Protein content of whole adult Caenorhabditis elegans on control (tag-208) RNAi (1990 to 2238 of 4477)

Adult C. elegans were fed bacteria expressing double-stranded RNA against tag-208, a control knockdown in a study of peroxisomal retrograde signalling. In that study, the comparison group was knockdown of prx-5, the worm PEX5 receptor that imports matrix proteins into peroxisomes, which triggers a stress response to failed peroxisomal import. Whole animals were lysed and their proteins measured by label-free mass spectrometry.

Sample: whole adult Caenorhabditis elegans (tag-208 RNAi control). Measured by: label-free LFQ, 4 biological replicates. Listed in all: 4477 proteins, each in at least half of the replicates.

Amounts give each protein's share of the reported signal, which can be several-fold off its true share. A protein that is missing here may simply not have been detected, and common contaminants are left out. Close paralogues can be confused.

| gene name | accession | protein | amount (ppm) |
| --- | --- | --- | --- |
| dnj-20 | Q8MPX3 | DnaJ homolog dnj-20 | 42 |
| CELE_F17A9.5 | O16215 | NADH:flavin oxidoreductase/NADH oxidase N-terminal domain-containing protein | 42 |
| nas-11 | Q21432 | Zinc metalloproteinase nas-11 | 42 |
| emr-1 | O01971 | Emerin homolog 1 | 42 |
| wbp-11 | Q09556 | WW domain-binding protein wbp-11 | 42 |
| swsn-4 | G5EF53 | SWI/SNF chromatin remodeling complex core catalytic subunit swsn-4 | 42 |
| fat-6 | G5EGN2 | Delta(9)-fatty-acid desaturase fat-6 | 42 |
| CELE_T01C3.2 | Q22056 | Transcription and mRNA export factor ENY2 | 42 |
| mpst-4 | P91247 | Putative thiosulfate sulfurtransferase mpst-4 | 42 |
| hpo-32 | P91017 | Remorin_C domain-containing protein | 42 |
| C10C5.4 | Q17899 | Aminoacylase | 42 |
| stim-1 | G5EF60 | Stromal interaction molecule 1 | 42 |
| B0238.11 | O16487 | HMG box domain-containing protein | 41 |
| CELE_Y95B8A.8 | E9RKC7 | DZF domain-containing protein | 41 |
| nono-1 | B3GWA1 | NONO (Conserved nuclear protein, aka PSF) homolog | 41 |
| comt-3 | Q965W3 | Catechol-O-MethylTransferase family | 41 |
| CELE_Y54G11A.7 | Q9XW01 | Tetratricopeptide repeat protein 38 | 41 |
| CELE_F42A10.7 | Q20312 | MD-2-related lipid-recognition domain-containing protein | 41 |
| dhod-1 | O01815 | Dihydroorotate dehydrogenase (quinone), mitochondrial | 41 |
| gcc-2 | P34562 | GRIP and coiled-coil domain-containing protein 2 | 41 |
| C23H3.2 | H2KYX4 | DUF3810 domain-containing protein | 41 |
| haf-4 | V6CLE7 | HAlF transporter (PGP related) | 41 |
| aak-2 | Q95ZQ4 | 5'-AMP-activated protein kinase catalytic subunit alpha-2 | 41 |
| cec-7 | Q9XWW0 | C.Elegans Chromodomain protein | 41 |
| gck-1 | H2L099 | Germinal center kinase 1 | 41 |
| mct-6 | O17328 | MonoCarboxylate Transporter family | 41 |
| CELE_R102.2 | Q21888 | DUF4440 domain-containing protein | 41 |
| syx-7 | O62236 | t-SNARE coiled-coil homology domain-containing protein | 41 |
| grd-3 | Q9TYW7 | GRounDhog (Hedgehog-like family) | 41 |
| C11D2.4 | O45069 | Queuosine salvage protein | 41 |
| mrps-2 | O17004 | Mitochondrial Ribosomal Protein, Small | 41 |
| CELE_R04F11.3 | Q21730 | DNA polymerase delta subunit 3 | 41 |
| CELE_Y94H6A.5 | Q688Z3 | RNA helicase | 41 |
| B0205.8 | O61743 | TFG domain-containing protein | 41 |
| ify-1 | Q18235 | Securin-like protein | 41 |
| CELE_T28F4.5 | Q22850 | Mammalian cell Death Associated Protein related | 41 |
| marg-1 | H2KZY6 | Pharyngeal MARGginal cell marker | 41 |
| mrpl-18 | P34378 | Large ribosomal subunit protein uL18m | 41 |
| rnp-3 | Q21323 | RNP (RRM RNA binding domain) containing | 40 |
| ile-2 | Q22170 | Intracellular LEctin | 40 |
| fipp-1 | O16293 | Factor Interacting with Poly(A) Polymerase | 40 |
| csn-5 | P91001 | COP9 signalosome complex subunit 5 | 40 |
| CELE_W08F4.3 | O02109 | Sigma non-opioid intracellular receptor 1 | 40 |
| CELE_F54A3.2 | Q9N4J7 | TOG domain-containing protein | 40 |
| ssp-10/ssp-19 | Q21289 | Sperm-specific class P protein 10 | 40 |
| CELE_F57C2.5 | O62265 | Strictosidine synthase conserved region domain-containing protein | 40 |
| stl-1 | H2FLJ1 | Stomatin-like protein stl-1 | 40 |
| CELE_F29B9.11 | Q9GYI1 | Cytochrome c oxidase polypeptide VIIc | 40 |
| hpo-40 | Q23647 | Hypersensitive to pore-forming toxin protein 40 | 40 |
| CELE_F38A5.2 | Q95Q55 | TraB domain-containing protein | 40 |
| CELE_Y71H2AR.1 | Q9BL27 | Thioredoxin domain-containing protein 17 | 40 |
| dro-1 | O45550 | DR1 (One) transcription factor family | 40 |
| 5N226 | G5EF26 | Putative low density lipoprotein receptor associated protein (37.4 kD) | 40 |
| sly-1 | A7LPF3 | SLY1 homolog | 40 |
| cfim-2 | C1P629 | Cleavage Factor IM (CFIm) homolog | 40 |
| ragc-1 | G5EGB3 | RAs-related GTP binding protein C homolog | 40 |
| icln-1 | G5EG22 | ICLN (ICLn) ion channel homolog | 40 |
| lsm-6 | Q95XN6 | LSM Sm-like protein | 40 |
| mac-1 | Q9NAG4 | Protein mac-1 | 40 |
| CELE_T07D3.9 | H2L0J4 | HotDog ACOT-type domain-containing protein | 40 |
| lin-41 | Q9U489 | Protein lin-41 | 40 |
| faah-3 | O45089 | Fatty Acid Amide Hydrolase homolog | 40 |
| apg-1 | Q8WQB3 | AdaPtin, Gamma chain (Clathrin associated complex) | 40 |
| C10G8.8 | H2KYP5 | HABP4_PAI-RBP1 domain-containing protein | 40 |
| calu-2 | Q9TYS8 | CALUmenin (Calcium-binding protein) homolog | 40 |
| CELE_F49C12.7 | Q27GQ5 | CHK kinase-like domain-containing protein | 40 |
| spp-5 | Q86FL8 | SaPosin-like Protein family | 40 |
| hpo-27 | K8ERU3 | Maestro heat-like repeat-containing protein family member 1 homolog | 39 |
| hoe-1 | O44476 | Zinc phosphodiesterase ELAC protein 2 homolog | 39 |
| snr-2 | P91918 | Probable small nuclear ribonucleoprotein-associated protein B | 39 |
| dnj-16 | Q22028 | DNaJ domain (Prokaryotic heat shock protein) | 39 |
| CELE_Y57G11A.2 | G5EBG1 | Vitelline membrane outer layer protein 1 | 39 |
| CELE_F08F3.4 | Q22945 | L-threonine 3-dehydrogenase, mitochondrial | 39 |
| ptps-1 | O02058 | Putative 6-pyruvoyl tetrahydrobiopterin synthase | 39 |
| pad-1 | Q9XW10 | Protein pad-1 | 39 |
| C17C3.1 | B0M0L9 | Palmitoyl-CoA hydrolase | 39 |
| sup-36 | Q94207 | SUPpressor | 39 |
| C39D10.8 | H2KYM1 | DUF4440 domain-containing protein | 39 |
| rho-1 | Q22038 | Ras-like GTP-binding protein rhoA | 39 |
| CELE_F48C1.6 | O01572 | OCIA domain-containing protein | 39 |
| swsn-6 | Q9N4N4 | SWI/SNF nucleosome remodeling complex component | 39 |
| CELE_Y38E10A.17 | Q9NAJ4 | DUF3945 domain-containing protein | 39 |
| cnb-1 | G5EDN6 | Protein phosphatase 2B regulatory subunit cnb-1 | 39 |
| cyp-25a2 | Q27476 | CYtochrome P450 family | 39 |
| unc-32 | P30628 | V-type proton ATPase 116 kDa subunit a 1 | 39 |
| ZK550.6 | O62515 | Probable phytanoyl-CoA dioxygenase | 39 |
| cest-33 | Q07085 | Esterase cest-33 | 39 |
| gsk-3 | Q9U2Q9 | Glycogen synthase kinase-3 | 39 |
| ugt-26 | B1Q250 | UDP-glucuronosyltransferase | 39 |
| B0035.3 | Q17432 | Macro domain-containing protein | 39 |
| CELE_T13C2.6 | H2KZX4 | EGF-like domain-containing protein | 39 |
| maph-1.3 | Q18494 | Microtubule-Associated Protein Homolog | 39 |
| dli-1 | G5ECK7 | Dynein Light Intermediate chain | 39 |
| mrpl-34 | O02220 | Mitochondrial Ribosomal Protein, Large | 39 |
| elo-6 | Q20303 | Long chain fatty acid elongase 6 | 39 |
| dhp-2 | Q18677 | Dihydropyrimidinase 2 | 38 |
| bub-1 | Q21776 | Mitotic checkpoint serine/threonine-protein kinase bub-1 | 38 |
| CELE_F21H7.5 | O45386 | Major sperm protein | 38 |
| smc-4 | Q20060 | Structural maintenance of chromosomes protein 4 | 38 |
| acl-1 | Q93841 | Putative 1-acyl-sn-glycerol-3-phosphate acyltransferase acl-1 | 38 |
| C10B5.3 | O16319 | Uncharacterized protein | 38 |
| psmd-9 | Q10920 | Probable 26S proteasome non-ATPase regulatory subunit 9 | 38 |
| fzo-1 | Q23424 | Transmembrane GTPase fzo-1 | 38 |
| CELE_Y116A8C.30 | Q9U2S7 | NADH dehydrogenase [ubiquinone] 1 alpha subcomplex subunit 12 | 38 |
| CELE_ZK1098.11 | G5EE42 | Protein NATD1 | 38 |
| rsp-8 | Q9XTZ2 | SR Protein (Splicing factor) | 38 |
| CELE_H05C05.1 | H2L0A8 | RRM domain-containing protein | 38 |
| CELE_Y49F6B.2 | Q9N4U1 | Fcf2 pre-rRNA processing C-terminal domain-containing protein | 38 |
| slc-25a18.1 | Q93540 | SLC (SoLute Carrier) homolog | 38 |
| cdc-73 | Q9N5U5 | Cell division cycle protein 73 | 38 |
| Y57A10A.29 | Q9NA72 | Succinate dehydrogenase assembly factor 2, mitochondrial | 38 |
| ncam-1 | Q19128 | Immunoglobulin domain-containing protein F02G3.1 | 38 |
| ndx-6 | Q09297 | Putative nudix hydrolase 6 | 38 |
| rbm-34 | Q95QL3 | RNA Binding Motif protein homolog | 38 |
| CELE_F25G6.9 | O16928 | Signal recognition particle 14 kDa protein | 38 |
| mrps-16 | Q10129 | Small ribosomal subunit protein bS16m | 38 |
| F25B5.3 | Q09315 | Putative cytosolic 5'-nucleotidase 3 | 38 |
| CELE_F29C6.1 | G5ECA2 | TCTP domain-containing protein | 38 |
| CELE_T20F10.2 | Q1ZXS4 | Leucine zipper protein 1 | 38 |
| F44E2.8 | P34438 | Uncharacterized protein F44E2.8 | 37 |
| saps-1 | B2D6K9 | Serine/threonine-protein phosphatase 6 regulatory subunit | 37 |
| arx-4 | Q8WTM6 | Probable actin-related protein 2/3 complex subunit 2 | 37 |
| CELE_Y54E10BR.5 | Q9N3D0 | Signal peptidase complex catalytic subunit SEC11 | 37 |
| CELE_T21F4.1 | A0A1X7RC97 | Arginase | 37 |
| mon-2 | Q19338 | Monensin-resistant homolog 2 | 37 |
| pqn-51 | O44625 | Prion-like-(Q/N-rich)-domain-bearing protein | 37 |
| msh-6 | Q9N3T8 | MSH (MutS Homolog) family | 37 |
| CELE_W09D6.4 | Q9XUJ5 | Secreted protein | 37 |
| sec-24.2 | Q23368 | Yeast SEC homolog | 37 |
| clpp-1 | Q27539 | ATP-dependent Clp protease proteolytic subunit 1, mitochondrial | 37 |
| CELE_M01G5.3 | O76687 | Transmembrane protein 120 homolog | 37 |
| CELE_Y62E10A.23 | D5SGZ9 | Mediator complex subunit 9 | 37 |
| CELE_T12D8.10 | Q69ZI6 | BolA family protein | 37 |
| snap-1 | Q18921 | SNAP (Soluble NSF Attachment Protein) homolog | 37 |
| mrps-28 | Q9XWP0 | Mitochondrial Ribosomal Protein, Small | 37 |
| xrn-2 | Q9U299 | 5'-3' exoribonuclease 2 homolog | 37 |
| CELE_F28H7.3 | Q19891 | Fungal lipase-type domain-containing protein | 37 |
| cpi-1 | G5EDZ9 | Cystatin cpi-1 | 37 |
| dut-1 | G5EET2 | DeoxyUTPase | 37 |
| puf-3 | Q9U2G4 | PUF (Pumilio/FBF) domain-containing | 37 |
| CELE_T03G6.3 | Q22129 | Ectonucleotide pyrophosphatase/phosphodiesterase family member 6 | 37 |
| CELE_M28.10 | Q8I116 | Flo11 domain-containing protein | 37 |
| mdt-4 | Q23523 | Mediator of RNA polymerase II transcription subunit 4 | 37 |
| cyn-13 | Q9U2S6 | Peptidyl-prolyl cis-trans isomerase E | 37 |
| sna-1 | O45149 | Small Nuclear RNA (snRNA) Associated protein | 37 |
| elpc-3 | Q23651 | Elongator complex protein 3 | 37 |
| gly-5 | Q95ZJ1 | Polypeptide N-acetylgalactosaminyltransferase 5 | 37 |
| CELE_F37C4.6 | O61196 | Pyridine nucleotide-disulfide oxidoreductase domain-containing protein 2 | 36 |
| arx-5 | Q9XWV3 | Probable actin-related protein 2/3 complex subunit 3 | 36 |
| CELE_R09F10.8 | Q23031 | DOMON domain-containing protein | 36 |
| CELE_Y39G10AR.11 | Q95XR6 | TPR_MLP1_2 domain-containing protein | 36 |
| knl-3 | O76406 | Kinetochore NuLl | 36 |
| sahd-1 | Q09374 | Deoxynucleoside triphosphate triphosphohydrolase sahd-1 | 36 |
| far-8 | Q21152 | Fatty Acid/Retinol binding protein | 36 |
| glrx-22 | Q3Y400 | Glutaredoxin domain-containing protein | 36 |
| cor-1 | Q21624 | Coronin-like protein cor-1 | 36 |
| C01A2.4 | O02208 | Charged multivesicular body protein 2b | 36 |
| bpnt-1 | Q23493 | 3(2), 5-BisPhosphate NucleoTidase 1 homolog | 36 |
| sec-31 | G5EFY6 | Yeast SEC homolog | 36 |
| C34E7.4 | G5ECE7 | GM2 Activator Protein family member | 36 |
| rab-8 | G5EFC1 | RAB family | 36 |
| tag-153 | H2L031 | NOT2/NOT3/NOT5 C-terminal domain-containing protein | 36 |
| CELE_Y42H9AR.1 | Q9N3Y1 | PDZ GRASP-type domain-containing protein | 36 |
| xrn-1 | Q9BHK7 | 5-3 exoribonuclease 1 | 36 |
| C27B7.5 | Q18244 | CCHC-type domain-containing protein | 36 |
| pxl-1 | Q09476 | Paxillin homolog 1 | 36 |
| CELE_Y44E3A.6 | Q8ITV7 | FHA domain-containing protein | 36 |
| jhdm-1 | Q95Q98 | JmjC domain-containing histone demethylation protein 1 | 36 |
| klp-7 | G5ED75 | Kinesin-like protein | 36 |
| CELE_Y41D4A.5 | Q95Y26 | Tyrosine-protein phosphatase | 36 |
| ssp-34 | Q23246 | Sperm-specific class P protein 34 | 36 |
| gst-5 | Q09596 | Probable glutathione S-transferase 5 | 36 |
| ger-1 | G5EER4 | GDP-L-fucose synthase | 36 |
| ubxn-3 | H2L056 | UBX domain-containing protein 3 | 36 |
| hil-5 | O01833 | Histone H1.5 | 36 |
| col-181 | Q2XN04 | COLlagen | 36 |
| mek-2 | Q10664 | Dual specificity mitogen-activated protein kinase kinase mek-2 | 36 |
| CELE_T03D8.6 | Q9XTY7 | Gamma-glutamyltransferase | 35 |
| lim-8 | Q95QI3 | LIM domain family | 35 |
| CELE_R119.3 | O61709 | DeHydrogenases, Short chain | 35 |
| sec-22 | Q94241 | Yeast SEC homolog | 35 |
| npp-6 | P91350 | Nuclear Pore complex Protein | 35 |
| F42A8.1 | Q09321 | Uncharacterized protein F42A8.1 | 35 |
| CELE_W06A7.2 | Q23186 | Uncharacterized protein | 35 |
| CELE_T26E3.4 | O18131 | RWD domain-containing protein | 35 |
| lrp-1 | Q04833 | Low-density lipoprotein receptor-related protein | 35 |
| pat-4 | Q9TZC4 | Integrin-linked protein kinase homolog pat-4 | 35 |
| dnj-7 | P91189 | DNaJ domain (Prokaryotic heat shock protein) | 35 |
| ctg-1 | O17907 | Protein ctg-1 | 35 |
| T24H10.1 | P52652 | Putative transcription elongation factor S-II | 35 |
| CELE_T16G1.9 | Q9U367 | EIF3k | 35 |
| odr-8 | Q94218 | Ufm1-specific protease | 35 |
| ckc-1 | Q86MJ6 | Choline Kinase C | 35 |
| mec-5 | G5EFQ9 | MEC-5 | 35 |
| syf-2 | Q09385 | Pre-mRNA-splicing factor syf-2 | 35 |
| rpb-4 | O02092 | RNA Polymerase II (B) subunit | 35 |
| CELE_T21B10.3 | Q22624 | THO complex subunit 2 | 35 |
| col-101 | U4PFF3 | COLlagen | 35 |
| CELE_F58B3.4 | Q20969 | NUC153 domain-containing protein | 35 |
| rde-4 | G5EBF5 | RNA interference promoting factor | 35 |
| CELE_T22B11.4 | O44561 | Protein kinase domain-containing protein | 35 |
| slc-25a10 | G5EE96 | Mitochondrial dicarboxylate carrier | 35 |
| mrps-25 | Q9N361 | Small ribosomal subunit protein mS25 | 35 |
| dnj-10 | Q8TA83 | DnaJ homolog dnj-10 | 35 |
| trx-4 | Q9TXY8 | Thioredoxin | 34 |
| mdt-8 | Q9U1W2 | Mediator of RNA polymerase II transcription subunit 8 | 34 |
| rab-6.2 | Q22782 | Ras-related protein rab-6.2 | 34 |
| CELE_Y61A9LA.10 | Q9N306 | Bms1-type G domain-containing protein | 34 |
| R151.8A | G5EG26 | R151.8A protein | 34 |
| CELE_F56C9.10 | Q8MQ22 | BCAS3 WD40 domain-containing protein | 34 |
| nprt-1 | Q95XX1 | Nicotinate phosphoribosyltransferase | 34 |
| cnp-2 | Q9U2D6 | Calcineurin-interacting protein 2 | 34 |
| itsn-1 | Q9U2T9 | ITSN (Intersectin) family | 34 |
| luc-7L | Q09217 | LUC7-related splicing factor homolog | 34 |
| dod-19 | O61874 | Downstream Of DAF-16 (Regulated by DAF-16) | 34 |
| mop-25.2 | O18211 | MO25-like protein 2 | 34 |
| CELE_W01G7.4 | Q9XVH5 | Probable RNA polymerase II nuclear localization protein SLC7A6OS | 34 |
| ZK353.9 | Q95ZI6 | PITH domain-containing protein ZK353.9 | 34 |
| sph-1 | O44511 | SynaptoPHysin | 34 |
| dap-3 | G5EFC8 | Mammalian cell Death Associated Protein related | 34 |
| ubh-1 | Q9UAV3 | Ubiquitin carboxyl-terminal hydrolase | 34 |
| C49C3.4 | Q9XUF9 | EGF-like domain-containing protein | 34 |
| mrps-17 | Q11189 | Small ribosomal subunit protein uS17m | 34 |
| CELE_W01A11.1 | Q23068 | Epoxide hydrolase | 34 |
| ned-8 | Q93725 | Ubiquitin-like protein NEDD8 | 34 |
| unc-23 | O61980 | BAG domain-containing protein | 34 |
| ain-1 | Q17740 | ALG-1 INteracting protein | 34 |
| CELE_T23G11.7 | O45812 | Vacuolar protein sorting-associated protein VTA1 homolog | 34 |
| sut-1 | H2KYJ0 | SUppressor of Tau pathology | 34 |
| CELE_D1022.4 | Q18926 | Dienelactone hydrolase domain-containing protein | 34 |
| col-38 | Q20754 | Cuticle collagen 38 | 34 |
| CELE_Y62H9A.5 | Q9XWS6 | Conserved secreted protein | 34 |
| thoc-7 | Q9U3S3 | THO Complex (Transcription factor/nuclear export) subunit | 34 |
| alg-2 | Q86B39 | Protein argonaute | 34 |
| mua-3 | P34576 | Transmembrane cell adhesion receptor mua-3 | 33 |
| rpb-11 | Q9XVH6 | Probable DNA-directed RNA polymerase II subunit RPB11 | 33 |
| CELE_Y57A10A.27 | Q9U210 | Armadillo repeat-containing protein 4 | 33 |
| syf-1 | P91175 | SYF pre-mRNA splicing factor homolog | 33 |
| aman-2 | Q2PJ74 | Alpha-mannosidase | 33 |
| CD4.3 | O44159 | Small ribosomal subunit protein uS10 domain-containing protein | 33 |
| npp-1 | Q9U3C1 | Nuclear Pore complex Protein | 33 |
| Y62E10A.11 | Q9U1X4 | Putative guanine nucleotide exchange factor MSS4 homolog | 33 |
| tbc-14 | A0A168H1X0 | TBC (Tre-2/Bub2/Cdc16) domain family | 33 |
| zmp-4 | Q23227 | Zinc MetalloProtease | 33 |
| CELE_Y43F8C.7 | Q9XWP1 | ER membrane protein complex subunit 10 | 33 |
| CELE_Y32F6A.5 | G5EDP0 | Retinoid-inducible serine carboxypeptidase | 33 |
| daf-18 | G5EE01 | Phosphatidylinositol 3,4,5-trisphosphate 3-phosphatase and dual-specificity protein phosphatase daf-18 | 33 |
| CELE_W09D10.1 | O18181 | Arf-GAP domain-containing protein | 33 |
| rab-5 | P91857 | RAB family | 33 |